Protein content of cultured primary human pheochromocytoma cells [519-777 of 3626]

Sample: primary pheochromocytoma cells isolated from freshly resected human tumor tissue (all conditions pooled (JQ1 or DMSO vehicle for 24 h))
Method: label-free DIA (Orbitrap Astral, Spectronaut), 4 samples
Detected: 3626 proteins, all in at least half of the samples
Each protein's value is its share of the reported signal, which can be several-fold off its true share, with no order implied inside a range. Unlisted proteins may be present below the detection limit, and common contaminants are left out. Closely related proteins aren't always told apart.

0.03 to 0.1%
ACTR2 Actin-related protein 2 [P61160]
ACTR3B Actin-related protein 3B [Q9P1U1]
ALDH1B1 Aldehyde dehydrogenase X, mitochondrial [P30837]
ALDH4A1 Delta-1-pyrroline-5-carboxylate dehydrogenase, mitochondrial [P30038]
AP1B1 AP-1 complex subunit beta-1 [Q10567]
AP2B1 AP-2 complex subunit beta [P63010]
APRT Adenine phosphoribosyltransferase [P07741]
ARL6IP5 PRA1 family protein 3 [O75915]
ATIC Bifunctional purine biosynthesis protein ATIC [P31939]
ATP1A3 Sodium/potassium-transporting ATPase subunit alpha-3 [P13637]
ATP6V0A1 V-type proton ATPase 116 kDa subunit a 1 [Q93050]
ATP6V1D V-type proton ATPase subunit D [Q9Y5K8]
BANF1 Barrier-to-autointegration factor [O75531]
CACNA2D1 Voltage-dependent calcium channel subunit alpha-2/delta-1 [P54289]
CADM1 Cell adhesion molecule 1 [Q9BY67]
CADPS Calcium-dependent secretion activator 1 [Q9ULU8]
CAMK2B Calcium/calmodulin-dependent protein kinase type II subunit beta [Q13554]
CAMK2D Calcium/calmodulin-dependent protein kinase type II subunit delta [Q13557]
CAND1 Cullin-associated NEDD8-dissociated protein 1 [Q86VP6]
CAPZB F-actin-capping protein subunit beta [P47756]
CCT3 T-complex protein 1 subunit gamma [P49368]
CDC42 Cell division control protein 42 homolog [P60953]
CHCHD3 MICOS complex subunit MIC19 [Q9NX63]
CKB Creatine kinase B-type [P12277]
CLASP2 CLIP-associating protein 2 [O75122]
CLIC1 Chloride intracellular channel protein 1 [O00299]
CLINT1 Clathrin interactor 1 [Q14677]
CORO1C Coronin-1C [Q9ULV4]
CRMP1 Dihydropyrimidinase-related protein 1 [Q14194]
CTBP2 C-terminal-binding protein 2 [P56545]
CTSD Cathepsin D [P07339]
CTSZ Cathepsin Z [Q9UBR2]
CYC1 Cytochrome c1, heme protein, mitochondrial [P08574]
CYP11A1 Cholesterol side-chain cleavage enzyme, mitochondrial [P05108]
DDX3X ATP-dependent RNA helicase DDX3X [O00571]
DYNC1I2 Cytoplasmic dynein 1 intermediate chain 2 [Q13409]
DYNC1LI1 Cytoplasmic dynein 1 light intermediate chain 1 [Q9Y6G9]
DYNLL1 Dynein light chain 1, cytoplasmic [P63167]
EIF3E Eukaryotic translation initiation factor 3 subunit E [P60228]
EIF3L Eukaryotic translation initiation factor 3 subunit L [Q9Y262]
EIF4B Eukaryotic translation initiation factor 4B [P23588]
ERP44 Endoplasmic reticulum resident protein 44 [Q9BS26]
FARSB Phenylalanine--tRNA ligase beta subunit [Q9NSD9]
FDX1 Adrenodoxin, mitochondrial [P10109]
FLNB Filamin-B [O75369]
FN1 Fibronectin [P02751]
G3BP2 Ras GTPase-activating protein-binding protein 2 [Q9UN86]
GLG1 Golgi apparatus protein 1 [Q92896]
GORASP2 Golgi reassembly-stacking protein 2 [Q9H8Y8]
GPC4 Glypican-4 [O75487]
GPS1 COP9 signalosome complex subunit 1 [Q13098]
GSTA1/GSTA2 Glutathione S-transferase A1 [P08263]
GSTA4 Glutathione S-transferase A4 [O15217]
HMGA1 High mobility group protein HMG-I/HMG-Y [P17096]
HPRT1 Hypoxanthine-guanine phosphoribosyltransferase [P00492]
HSPA1L Heat shock 70 kDa protein 1-like [P34931]
HSPA2 Heat shock-related 70 kDa protein 2 [P54652]
HSPB8 Heat shock protein beta-8 [Q9UJY1]
IDH3B Isocitrate dehydrogenase [NAD] subunit beta, mitochondrial [O43837]
IDH3G Isocitrate dehydrogenase [NAD] subunit gamma, mitochondrial [P51553]
INA Alpha-internexin [Q16352]
IQGAP1 Ras GTPase-activating-like protein IQGAP1 [P46940]
ITGA1 Integrin alpha-1 [P56199]
KLK11 Kallikrein-11 [Q9UBX7]
KPNB1 Importin subunit beta-1 [Q14974]
LGALS1 Galectin-1 [P09382]
LRRC59 Leucine-rich repeat-containing protein 59 [Q96AG4]
LUM Lumican [P51884]
MAGOH/MAGOHB Protein mago nashi homolog [P61326]
MAP1LC3B2/MAP1LC3B Microtubule-associated protein 1 light chain 3 beta 2 [A6NCE7]
MAPK3 Mitogen-activated protein kinase 3 [P27361]
MESD LRP chaperone MESD [Q14696]
MTCH2 Mitochondrial carrier homolog 2 [Q9Y6C9]
NACA Nascent polypeptide-associated complex subunit alpha, muscle-specific form [E9PAV3]
NEFL Neurofilament light polypeptide [P07196]
NIPSNAP2 Protein NipSnap homolog 2 [O75323]
NT5DC2 5'-nucleotidase domain-containing protein 2 [Q9H857]
OLA1 Obg-like ATPase 1 [Q9NTK5]
OSBP Oxysterol-binding protein 1 [P22059]
PAM Peptidyl-glycine alpha-amidating monooxygenase [P19021]
PCDHAC2 Protocadherin alpha-C2 [Q9Y5I4]
PCP4 Calmodulin regulator protein PCP4 [P48539]
PDIA4 Protein disulfide-isomerase A4 [P13667]
PFKL ATP-dependent 6-phosphofructokinase, liver type [P17858]
PGD 6-phosphogluconate dehydrogenase, decarboxylating [P52209]
PLS3 Plastin-3 [P13797]
POR NADPH--cytochrome P450 reductase [P16435]
PSIP1 PC4 and SFRS1-interacting protein [O75475]
PSMA2 Proteasome subunit alpha type-2 [P25787]
PSMA3 Proteasome subunit alpha type-3 [P25788]
PSMB2 Proteasome subunit beta type-2 [P49721]
PSMB4 Proteasome subunit beta type-4 [P28070]
PSMB6 Proteasome subunit beta type-6 [P28072]
PSMC1 26S proteasome regulatory subunit 4 [P62191]
PSMC2 26S proteasome regulatory subunit 7 [P35998]
PSMD13 26S proteasome non-ATPase regulatory subunit 13 [Q9UNM6]
PSMD2 26S proteasome non-ATPase regulatory subunit 2 [Q13200]
PSMD4 26S proteasome non-ATPase regulatory subunit 4 [P55036]
PYGB Glycogen phosphorylase, brain form [P11216]
RAB1A Ras-related protein Rab-1A [P62820]
RAB5B Ras-related protein Rab-5B [P61020]
RAB6A Ras-related protein Rab-6A [P20340]
RALB Ras-related protein Ral-B [P11234]
RCN2 Reticulocalbin-2 [Q14257]
RPL10 Large ribosomal subunit protein uL16 [P27635]
RPL18 Large ribosomal subunit protein eL18 [Q07020]
RPL27A Large ribosomal subunit protein uL15 [P46776]
RPL3 Large ribosomal subunit protein uL3 [P39023]
RPL34 Large ribosomal subunit protein eL34 [P49207]
RPL9 Large ribosomal subunit protein uL6 [P32969]
RPS27L Ribosomal protein eS27-like [Q71UM5]
RPS8 Small ribosomal subunit protein eS8 [P62241]
RSU1 Ras suppressor protein 1 [Q15404]
S100A11 Protein S100-A11 [P31949]
SCAMP1 Secretory carrier-associated membrane protein 1 [O15126]
SCGN Secretagogin [O76038]
SCPEP1 Retinoid-inducible serine carboxypeptidase [Q9HB40]
SEC11A Signal peptidase complex catalytic subunit SEC11A [P67812]
SEC61A2 Protein transport protein Sec61 subunit alpha isoform 2 [Q9H9S3]
SEPTIN2 Septin-2 [Q15019]
SERBP1 SERPINE1 mRNA-binding protein 1 [Q8NC51]
SFXN3 Sideroflexin-3 [Q9BWM7]
SHMT2 Serine hydroxymethyltransferase, mitochondrial [P34897]
SLC25A20 Mitochondrial carnitine/acylcarnitine carrier protein [O43772]
SLC25A22 Mitochondrial glutamate carrier 1 [Q9H936]
SNCG Gamma-synuclein [O76070]
SNRPB/SNRPN Small nuclear ribonucleoprotein-associated proteins B and B' [P14678]
SRI Sorcin [P30626]
SSR1 Translocon-associated protein subunit alpha [P43307]
STIP1 Stress-induced-phosphoprotein 1 [P31948]
STOML2 Stomatin-like protein 2, mitochondrial [Q9UJZ1]
STT3A Dolichyl-diphosphooligosaccharide--protein glycosyltransferase subunit STT3A [P46977]
STT3B Dolichyl-diphosphooligosaccharide--protein glycosyltransferase subunit STT3B [Q8TCJ2]
SV2A Synaptic vesicle glycoprotein 2A [Q7L0J3]
SYNGR1 Synaptogyrin-1 [O43759]
TARDBP TAR DNA-binding protein 43 [Q13148]
TMA7B/TMA7 Translation machinery-associated protein 7B [A0A024R1R8]
TMEM30A Cell cycle control protein 50A [Q9NV96]
TMPO Lamina-associated polypeptide 2, isoforms beta/gamma [P42167]
TOM1L2 TOM1-like protein 2 [Q6ZVM7]
TOMM70 Mitochondrial import receptor subunit TOM70 [O94826]
TSN Translin [Q15631]
U2AF2 Splicing factor U2AF 65 kDa subunit [P26368]
UBE2V2 Ubiquitin-conjugating enzyme E2 variant 2 [Q15819]
VPS35 Vacuolar protein sorting-associated protein 35 [Q96QK1]

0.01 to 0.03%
ACAD8 Isobutyryl-CoA dehydrogenase, mitochondrial [Q9UKU7]
ACP1 Low molecular weight phosphotyrosine protein phosphatase [P24666]
ACTR1A Alpha-centractin [P61163]
ADH5 Alcohol dehydrogenase class-3 [P11766]
AHCYL2 Adenosylhomocysteinase 3 [Q96HN2]
AK1 Adenylate kinase isoenzyme 1 [P00568]
AK3 GTP:AMP phosphotransferase AK3, mitochondrial [Q9UIJ7]
ANXA7 Annexin A7 [P20073]
AP1M1 AP-1 complex subunit mu-1 [Q9BXS5]
APEX1 DNA repair nuclease/redox regulator APEX1 [P27695]
ARF4 ADP-ribosylation factor 4 [P18085]
ARPC3 Actin-related protein 2/3 complex subunit 3 [O15145]
ATP1B3 Sodium/potassium-transporting ATPase subunit beta-3 [P54709]
ATP6V1H V-type proton ATPase subunit H [Q9UI12]
ATP8A1 Phospholipid-transporting ATPase IA [Q9Y2Q0]
AUH Methylglutaconyl-CoA hydratase, mitochondrial [Q13825]
CBR3 Carbonyl reductase [NADPH] 3 [O75828]
CCT4 T-complex protein 1 subunit delta [P50991]
CDS2 Phosphatidate cytidylyltransferase 2 [O95674]
CHMP4B Charged multivesicular body protein 4b [Q9H444]
CNPY2 Protein canopy homolog 2 [Q9Y2B0]
COL12A1 Collagen alpha-1(XII) chain [Q99715]
COL1A1 Collagen alpha-1(I) chain [P02452]
COPG1 Coatomer subunit gamma-1 [Q9Y678]
COPS6 COP9 signalosome complex subunit 6 [Q7L5N1]
CPT1A Carnitine O-palmitoyltransferase 1, liver isoform [P50416]
CROCC Rootletin [Q5TZA2]
CSN2 Beta-casein [P05814]
DDX17 Probable ATP-dependent RNA helicase DDX17 [Q92841]
DNAJA2 DnaJ homolog subfamily A member 2 [O60884]
DNM1 Dynamin-1 [Q05193]
DNM1L Dynamin-1-like protein [O00429]
DSTN Destrin [P60981]
EIF1 Eukaryotic translation initiation factor 1 [P41567]
EIF3A Eukaryotic translation initiation factor 3 subunit A [Q14152]
EIF3C Eukaryotic translation initiation factor 3 subunit C [Q99613]
EIF3G Eukaryotic translation initiation factor 3 subunit G [O75821]
EXOC3 Exocyst complex component 3 [O60645]
FBL rRNA 2'-O-methyltransferase fibrillarin [P22087]
FKBP4 Peptidyl-prolyl cis-trans isomerase FKBP4 [Q02790]
FLNC Filamin-C [Q14315]
G6PD Glucose-6-phosphate 1-dehydrogenase [P11413]
GFAP Glial fibrillary acidic protein [P14136]
GNAQ Guanine nucleotide-binding protein G(q) subunit alpha [P50148]
GNB1 Guanine nucleotide-binding protein G(I)/G(S)/G(T) subunit beta-1 [P62873]
HDGF Hepatoma-derived growth factor [P51858]
HDLBP Vigilin [Q00341]
HEXB Beta-hexosaminidase subunit beta [P07686]
HIBADH 3-hydroxyisobutyrate dehydrogenase, mitochondrial [P31937]
HNRNPA0 Heterogeneous nuclear ribonucleoprotein A0 [Q13151]
HSPA4 Heat shock 70 kDa protein 4 [P34932]
IQGAP2 Ras GTPase-activating-like protein IQGAP2 [Q13576]
KHSRP Far upstream element-binding protein 2 [Q92945]
LAMC1 Laminin subunit gamma-1 [P11047]
LRPAP1 Alpha-2-macroglobulin receptor-associated protein [P30533]
LSM8 U6 snRNA-associated Sm-like protein LSm8 [O95777]
MAN1A1 Mannosyl-oligosaccharide 1,2-alpha-mannosidase IA [P33908]
MAPRE3 Microtubule-associated protein RP/EB family member 3 [Q9UPY8]
MICAL3 [F-actin]-monooxygenase MICAL3 [Q7RTP6]
MLEC Malectin [Q14165]
MYH11 Myosin-11 [P35749]
NDUFB3 NADH dehydrogenase [ubiquinone] 1 beta subcomplex subunit 3 [O43676]
NDUFS8 NADH dehydrogenase [ubiquinone] iron-sulfur protein 8, mitochondrial [O00217]
NEDD8 Ubiquitin-like protein NEDD8 [Q15843]
NNT NAD(P) transhydrogenase, mitochondrial [Q13423]
NPEPPS Puromycin-sensitive aminopeptidase [P55786]
OTUB1 Ubiquitin thioesterase OTUB1 [Q96FW1]
PAFAH1B1 Platelet-activating factor acetylhydrolase IB subunit beta [P43034]
PCBP3 Poly(rC)-binding protein 3 [P57721]
PCCB Propionyl-CoA carboxylase beta chain, mitochondrial [P05166]
PDCD10 Programmed cell death protein 10 [Q9BUL8]
PDCD6 Programmed cell death protein 6 [O75340]
PFN2 Profilin-2 [P35080]
PSMC3 26S proteasome regulatory subunit 6A [P17980]
PSMC5 26S proteasome regulatory subunit 8 [P62195]
PSMD11 26S proteasome non-ATPase regulatory subunit 11 [O00231]
PSMD8 26S proteasome non-ATPase regulatory subunit 8 [P48556]
PSME2 Proteasome activator complex subunit 2 [Q9UL46]
PSPC1 Paraspeckle component 1 [Q8WXF1]
PTPRN2 Receptor-type tyrosine-protein phosphatase N2 [Q92932]
RAB18 Ras-related protein Rab-18 [Q9NP72]
RAB35 Ras-related protein Rab-35 [Q15286]
RAB3A Ras-related protein Rab-3A [P20336]
RMDN2 Regulator of microtubule dynamics protein 2 [Q96LZ7]
RPL13A Large ribosomal subunit protein uL13 [P40429]
RPL14 Large ribosomal subunit protein eL14 [P50914]
RPL24 Large ribosomal subunit protein eL24 [P83731]
RPL28 Large ribosomal subunit protein eL28 [P46779]
RPL35 Large ribosomal subunit protein uL29 [P42766]
RPS27 Small ribosomal subunit protein eS27 [P42677]
RRBP1 Ribosome-binding protein 1 [Q9P2E9]
SARS1 Serine--tRNA ligase, cytoplasmic [P49591]
SEC31A Protein transport protein Sec31A [O94979]
SERPINH1 Serpin H1 [P50454]
SH3BGRL Adapter SH3BGRL [O75368]
SLC3A2 Amino acid transporter heavy chain SLC3A2 [P08195]
SNAP25 Synaptosomal-associated protein 25 [P60880]
SNAP91 Clathrin coat assembly protein AP180 [O60641]
SNRPA1 U2 small nuclear ribonucleoprotein A' [P09661]
SNU13 NHP2-like protein 1 [P55769]
SRSF5 Serine/arginine-rich splicing factor 5 [Q13243]
SRSF6 Serine/arginine-rich splicing factor 6 [Q13247]
SSB Lupus La protein [P05455]
STX12 Syntaxin-12 [Q86Y82]
SYN1 Synapsin-1 [P17600]
SYN2 Synapsin-2 [Q92777]
TCP1 T-complex protein 1 subunit alpha [P17987]
TLN2 Talin-2 [Q9Y4G6]
TRAPPC3 Trafficking protein particle complex subunit 3 [O43617]
TXN Thioredoxin [P10599]
TXNDC12 Thioredoxin domain-containing protein 12 [O95881]
UBE2I SUMO-conjugating enzyme UBC9 [P63279]
VARS1 Valine--tRNA ligase [P26640]
VPS13A Intermembrane lipid transfer protein VPS13A [Q96RL7]